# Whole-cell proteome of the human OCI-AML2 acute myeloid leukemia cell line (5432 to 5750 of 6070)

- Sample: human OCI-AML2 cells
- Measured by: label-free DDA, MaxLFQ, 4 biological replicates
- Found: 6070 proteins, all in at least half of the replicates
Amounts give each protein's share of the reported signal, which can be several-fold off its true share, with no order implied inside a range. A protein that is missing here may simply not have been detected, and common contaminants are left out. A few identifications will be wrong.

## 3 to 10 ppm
symbol	description
AAMDC	Mth938 domain-containing protein
ABL2	Tyrosine-protein kinase ABL2
ACSF2	Medium-chain acyl-CoA ligase ACSF2, mitochondrial
AKAP10	A-kinase anchor protein 10, mitochondrial
ALKBH4	Alpha-ketoglutarate-dependent dioxygenase alkB homolog 4
ANAPC16	Anaphase-promoting complex subunit 16
ANGEL2	Protein angel homolog 2
ANKRD22	Ankyrin repeat domain-containing protein 22
ANKRD54	Ankyrin repeat domain-containing protein 54
AP4M1	AP-4 complex subunit mu-1
ARHGAP11A	Rho GTPase-activating protein 11A
ARL11	ADP-ribosylation factor-like protein 11
ARL15	ADP-ribosylation factor-like protein 15
ATG2B	Autophagy-related protein 2 homolog B
ATR	Serine/threonine-protein kinase ATR
B3GALT6	Beta-1,3-galactosyltransferase 6
B4GALT1	Beta-1,4-galactosyltransferase 1
BAIAP2	BAR/IMD domain-containing adapter protein 2
BARD1	BRCA1-associated RING domain protein 1
BET1	BET1 homolog
BLK	Tyrosine-protein kinase Blk
BPGM	Bisphosphoglycerate mutase
BPHL	Serine hydrolase BPHL
BPI	Bactericidal permeability-increasing protein
BRD9	Bromodomain-containing protein 9
BST2	Bone marrow stromal antigen 2
BTD	Biotinidase
C15orf39	Uncharacterized protein C15orf39
C15orf61	Uncharacterized protein C15orf61
C19orf47	Uncharacterized protein C19orf47
C2orf69	Mitochondrial protein C2orf69
C6orf89	Bombesin receptor-activated protein C6orf89
CASK	Peripheral plasma membrane protein CASK
CASP10	Caspase-10
CC2D1B	Coiled-coil and C2 domain-containing protein 1B
CCDC158	Coiled-coil domain-containing protein 158
CD4	T-cell surface glycoprotein CD4
CDK2AP1/CDK2AP2	Cyclin-dependent kinase 2-associated protein 1
CDK5RAP1	Mitochondrial tRNA methylthiotransferase CDK5RAP1
CDT1	DNA replication factor Cdt1
CENPS	Centromere protein S
CEP76	Centrosomal protein of 76 kDa
CEP78	Centrosomal protein of 78 kDa
CHAC2	Glutathione-specific gamma-glutamylcyclotransferase 2
CHKA	Choline kinase alpha
CHML	Rab proteins geranylgeranyltransferase component A 2
CHPF2	Chondroitin sulfate glucuronyltransferase
CHST11	Carbohydrate sulfotransferase 11
CHUK	Inhibitor of nuclear factor kappa-B kinase subunit alpha
CINP	Cyclin-dependent kinase 2-interacting protein
CKAP2L	Cytoskeleton-associated protein 2-like
CLK1	Dual specificity protein kinase CLK1
CLK2	Dual specificity protein kinase CLK2
CLN5	Bis(monoacylglycero)phosphate synthase CLN5
CMBL	Carboxymethylenebutenolidase homolog
CMIP	C-Maf-inducing protein
COMMD3	COMM domain-containing protein 3
COMMD7	COMM domain-containing protein 7
COX18	Cytochrome c oxidase assembly protein COX18, mitochondrial
CRIPT	Cysteine-rich PDZ-binding protein
CRK	Adapter molecule crk
CYLD	Ubiquitin carboxyl-terminal hydrolase CYLD
DAPP1	Dual adapter for phosphotyrosine and 3-phosphotyrosine and 3-phosphoinositide
DCAF10	DDB1- and CUL4-associated factor 10
DCAF16	DDB1- and CUL4-associated factor 16
DCAKD	Dephospho-CoA kinase domain-containing protein
DDX60L	Probable ATP-dependent RNA helicase DDX60-like
DGKG	Diacylglycerol kinase gamma
DHRS9	Dehydrogenase/reductase SDR family member 9
DHTKD1	2-oxoadipate dehydrogenase complex component E1
DHX34	Probable ATP-dependent RNA helicase DHX34
DHX40	Probable ATP-dependent RNA helicase DHX40
DMAC2L	ATP synthase subunit s, mitochondrial
DNAAF2	Protein kintoun
DNM1	Dynamin-1
EDRF1	Erythroid differentiation-related factor 1
EHBP1	EH domain-binding protein 1
ELF2	ETS-related transcription factor Elf-2
EPDR1	Mammalian ependymin-related protein 1
FAAP100	Fanconi anemia core complex-associated protein 100
FANCA	Fanconi anemia group A protein
FAS	Tumor necrosis factor receptor superfamily member 6
FBXL18	F-box/LRR-repeat protein 18
FBXO28	F-box only protein 28
FCHO1	F-BAR domain only protein 1
FCSK	L-fucose kinase
FES	Tyrosine-protein kinase Fes/Fps
FGL2	Fibroleukin
GAN	Gigaxonin
GATAD1	GATA zinc finger domain-containing protein 1
GATM	Glycine amidinotransferase, mitochondrial
GDAP2	Ganglioside-induced differentiation-associated protein 2
GIGYF1	GRB10-interacting GYF protein 1
GIPC1	PDZ domain-containing protein GIPC1
GMFB	Glia maturation factor beta
GPR107	Protein GPR107
GRAMD1A	Protein Aster-A
GTSE1	G2 and S phase-expressed protein 1
GUF1	Translation factor GUF1, mitochondrial
HERC5	E3 ISG15--protein ligase HERC5
HIGD1A	HIG1 domain family member 1A, mitochondrial
HJURP	Holliday junction recognition protein
HMGXB4	HMG domain-containing protein 4
HOXA10	Homeobox protein Hox-A10
HPS4	BLOC-3 complex member HPS4
HSD17B8	(3R)-3-hydroxyacyl-CoA dehydrogenase
HUS1	Checkpoint protein HUS1
HYAL3	Hyaluronidase-3
IFT122	Intraflagellar transport protein 122 homolog
IKBKE	Inhibitor of nuclear factor kappa-B kinase subunit epsilon
IL10RB	Interleukin-10 receptor subunit beta
IL1RN	Interleukin-1 receptor antagonist protein
ING3	Inhibitor of growth protein 3
INTS15	Integrator complex subunit 15
IQCB1	IQ calmodulin-binding motif-containing protein 1
IQGAP3	Ras GTPase-activating-like protein IQGAP3
ITGAX	Integrin alpha-X
ITM2B	Integral membrane protein 2B
JTB	Protein JTB
KANSL2	KAT8 regulatory NSL complex subunit 2
KAT5	Histone acetyltransferase KAT5
KBTBD4	Kelch repeat and BTB domain-containing protein 4
KCNN4	Intermediate conductance calcium-activated potassium channel protein 4
KDM1B	Lysine-specific histone demethylase 2
KIAA0319L	Dyslexia-associated protein KIAA0319-like protein
KIF18B	Kinesin-like protein KIF18B
KIF21B	Kinesin-like protein KIF21B
KLHDC3	Kelch domain-containing protein 3
KRIT1	Krev interaction trapped protein 1
KYAT1	Kynurenine--oxoglutarate transaminase 1
LAPTM5	Lysosomal-associated transmembrane protein 5
LATS1	Serine/threonine-protein kinase LATS1
LDHD	Probable D-lactate dehydrogenase, mitochondrial
LETMD1	LETM1 domain-containing protein 1
LILRA2	Leukocyte immunoglobulin-like receptor subfamily A member 2
LIN9	Protein lin-9 homolog
LLGL1	Lethal(2) giant larvae protein homolog 1
LPGAT1	Acyl-CoA:lysophosphatidylglycerol acyltransferase 1
LRRC25	Leucine-rich repeat-containing protein 25
MAD2L2	Mitotic spindle assembly checkpoint protein MAD2B
MAN1A2	Mannosyl-oligosaccharide 1,2-alpha-mannosidase IB
MAP1LC3B/MAP1LC3B2	Microtubule-associated protein 1 light chain 3 beta
MAP3K1	Mitogen-activated protein kinase kinase kinase 1
MCEE	Methylmalonyl-CoA epimerase, mitochondrial
MCRS1	Microspherule protein 1
MDM4	Protein Mdm4
MEA1	Male-enhanced antigen 1
MED22	Mediator of RNA polymerase II transcription subunit 22
MED30	Mediator of RNA polymerase II transcription subunit 30
MICALL2	MICAL-like protein 2
MMAA	Methylmalonic aciduria type A protein, mitochondrial
MON1B	Vacuolar fusion protein MON1 homolog B
MPV17	Mitochondrial inner membrane protein Mpv17
MRM2	rRNA methyltransferase 2, mitochondrial
MRTFB	Myocardin-related transcription factor B
MSL1	Male-specific lethal 1 homolog
MTERF3	Transcription termination factor 3, mitochondrial
MTMR1	Phosphatidylinositol-3-phosphate phosphatase MTMR1
MTX3	Metaxin-3
MYL6B	Myosin light chain 6B
MYO1E	Unconventional myosin-Ie
MYSM1	Deubiquitinase MYSM1
MZT1	Mitotic-spindle organizing protein 1
N4BP2	NEDD4-binding protein 2
NAA30	N-alpha-acetyltransferase 30
NAA80	N-alpha-acetyltransferase 80
NAB2	NGFI-A-binding protein 2
NADK	NAD kinase
NARF	Nuclear prelamin A recognition factor
NCOA6	Nuclear receptor coactivator 6
NDOR1	NADPH-dependent diflavin oxidoreductase 1
NEK3	Serine/threonine-protein kinase Nek3
NEK4	Serine/threonine-protein kinase Nek4
NF1	Neurofibromin
NFIC	Nuclear factor 1 C-type
NKIRAS2	NF-kappa-B inhibitor-interacting Ras-like protein 2
NOTCH1	Neurogenic locus notch homolog protein 1
NPRL3	GATOR1 complex protein NPRL3
NT5DC3	5'-nucleotidase domain-containing protein 3
OBSL1	Obscurin-like protein 1
OCRL	Inositol polyphosphate 5-phosphatase OCRL
OGFOD3	2-oxoglutarate and iron-dependent oxygenase domain-containing protein 3
PANK2	Pantothenate kinase 2, mitochondrial
PARS2	Probable proline--tRNA ligase, mitochondrial
PCBD2	Pterin-4-alpha-carbinolamine dehydratase 2
PDE4D	3',5'-cyclic-AMP phosphodiesterase 4D
PDSS2	All trans-polyprenyl-diphosphate synthase PDSS2
PGM2L1	Glucose 1,6-bisphosphate synthase
PGS1	CDP-diacylglycerol--glycerol-3-phosphate 3-phosphatidyltransferase, mitochondrial
PHACTR4	Phosphatase and actin regulator 4
PIGN	GPI ethanolamine phosphate transferase 1
PIK3C2B	Phosphatidylinositol 4-phosphate 3-kinase C2 domain-containing subunit beta
PLA2G15	Lysosomal phospholipase A and acyltransferase
PLA2G4B/JMJD7	Cytosolic phospholipase A2 beta
PLAU	Urokinase-type plasminogen activator
PLCL2	Inactive phospholipase C-like protein 2
PLSCR1	Phospholipid scramblase 1
PNPLA2	Patatin-like phospholipase domain-containing protein 2
POLE2	DNA polymerase epsilon subunit 2
POLR1H	DNA-directed RNA polymerase I subunit RPA12
POP5	Ribonuclease P/MRP protein subunit POP5
PPP2R2D	Serine/threonine-protein phosphatase 2A 55 kDa regulatory subunit B delta isoform
PRDM10	PR domain zinc finger protein 10
PRMT9	Protein arginine N-methyltransferase 9
PROCR	Endothelial protein C receptor
PRR3	Proline-rich protein 3
PSMC3IP	Homologous-pairing protein 2 homolog
PTMS	Parathymosin
PVR	Poliovirus receptor
R3HCC1	R3H and coiled-coil domain-containing protein 1
RAB2B	Ras-related protein Rab-2B
RAB4B	Ras-related protein Rab-4B
RAD1	Cell cycle checkpoint protein RAD1
RASAL2	Ras GTPase-activating protein nGAP
RC3H1	Roquin-1
RELCH	RAB11-binding protein RELCH
RETREG2	Reticulophagy regulator 2
RIPK2	Receptor-interacting serine/threonine-protein kinase 2
RMI1	RecQ-mediated genome instability protein 1
RNASEH1	Ribonuclease H1
RNF14	E3 ubiquitin-protein ligase RNF14
RNF5	E3 ubiquitin-protein ligase RNF5
RP9	Retinitis pigmentosa 9 protein
RPP25	Ribonuclease P protein subunit p25
RUNX3	Runt-related transcription factor 3
RYBP	RING1 and YY1-binding protein
SCNM1	Sodium channel modifier 1
SCRN2	Secernin-2
SERGEF	Secretion-regulating guanine nucleotide exchange factor
SGO2	Shugoshin 2
SH2D4A	SH2 domain-containing protein 4A
SHFL	Shiftless antiviral inhibitor of ribosomal frameshifting protein
SIAE	Sialate O-acetylesterase
SKP2	S-phase kinase-associated protein 2
SLC15A4	Solute carrier family 15 member 4
SLC20A2	Sodium-dependent phosphate transporter 2
SLC27A1	Long-chain fatty acid transport protein 1
SLC30A9	Proton-coupled zinc antiporter SLC30A9, mitochondrial
SLC35E1	Solute carrier family 35 member E1
SLC39A8	Metal cation symporter ZIP8
SLC9A6	Sodium/hydrogen exchanger 6
SMCR8	Guanine nucleotide exchange protein SMCR8
SNX15	Sorting nexin-15
SNX20	Sorting nexin-20
SORL1	Sortilin-related receptor
SPARC	SPARC
SPINDOC	Spindlin interactor and repressor of chromatin-binding protein
SPTY2D1	Protein SPT2 homolog
SS18	Protein SSXT
ST6GALNAC4	Alpha-N-acetyl-neuraminyl-2,3-beta-galactosyl-1,3-N-acetyl-galactosaminide alpha-2,6-sialyltransferase
STK25	Serine/threonine-protein kinase 25
SUDS3	Sin3 histone deacetylase corepressor complex component SDS3
SURF1	Surfeit locus protein 1
SURF2	Surfeit locus protein 2
SYNJ2	Synaptojanin-2
TADA1	Transcriptional adapter 1
TAF1C	TATA box-binding protein-associated factor RNA polymerase I subunit C
TAMM41	Phosphatidate cytidylyltransferase, mitochondrial
TBC1D22B	TBC1 domain family member 22B
TBCEL	Tubulin-specific chaperone cofactor E-like protein
TCAF1	TRPM8 channel-associated factor 1
TCF12	Transcription factor 12
TFPT	TCF3 fusion partner
TGFBR1	TGF-beta receptor type-1
THAP11	THAP domain-containing protein 11
TJP2	Tight junction protein 2
TM2D3	TM2 domain-containing protein 3
TM7SF3	Transmembrane 7 superfamily member 3
TMC6	Transmembrane channel-like protein 6
TMEM102	Transmembrane protein 102
TMEM106B	Transmembrane protein 106B
TMEM179B	Transmembrane protein 179B
TMEM223	Transmembrane protein 223
TMEM245	Transmembrane protein 245
TMEM65	Transmembrane protein 65
TMEM68	DGAT1/2-independent enzyme synthesizing storage lipids
TNS1	Tensin-1
TOMM40L	Mitochondrial import receptor subunit TOM40B
TP53BP2	Apoptosis-stimulating of p53 protein 2
TPST2	Protein-tyrosine sulfotransferase 2
TRAPPC6B	Trafficking protein particle complex subunit 6B
TRMT13	tRNA:m(4)X modification enzyme TRM13 homolog
TSEN2	tRNA-splicing endonuclease subunit Sen2
TSR2	Pre-rRNA-processing protein TSR2 homolog
TWNK	Twinkle mtDNA helicase
TYW1/TYW1B	S-adenosyl-L-methionine-dependent tRNA 4-demethylwyosine synthase TYW1
UBAP1	Ubiquitin-associated protein 1
UBXN8	UBX domain-containing protein 8
ULK3	Serine/threonine-protein kinase ULK3
USF2	Upstream stimulatory factor 2
USP28	Ubiquitin carboxyl-terminal hydrolase 28
VAV3	Guanine nucleotide exchange factor VAV3
VPS26C	Vacuolar protein sorting-associated protein 26C
VSIR	V-type immunoglobulin domain-containing suppressor of T-cell activation
WDFY2	WD repeat and FYVE domain-containing protein 2
WDR73	Integrator complex assembly factor WDR73
WDTC1	WD and tetratricopeptide repeats protein 1
WRAP53	Telomerase Cajal body protein 1
YAF2	YY1-associated factor 2
YEATS2	YEATS domain-containing protein 2
YIPF3	Protein YIPF3
YOD1	Ubiquitin thioesterase OTU1
ZAP70	Tyrosine-protein kinase ZAP-70
ZBTB14	Zinc finger and BTB domain-containing protein 14
ZBTB40	Zinc finger and BTB domain-containing protein 40
ZDHHC2	Palmitoyltransferase ZDHHC2
ZDHHC20	Palmitoyltransferase ZDHHC20
ZFAND2B	AN1-type zinc finger protein 2B
ZFC3H1	Zinc finger C3H1 domain-containing protein
ZFYVE1	Zinc finger FYVE domain-containing protein 1
ZHX3	Zinc fingers and homeoboxes protein 3
ZNF121	Zinc finger protein 121
ZNF195	Zinc finger protein 195
ZNF609	Zinc finger protein 609
ZNF672	Zinc finger protein 672
ZNF768	Zinc finger protein 768
ZNF8	Zinc finger protein 8
ZNRF2	E3 ubiquitin-protein ligase ZNRF2
ZYG11B	Protein zyg-11 homolog B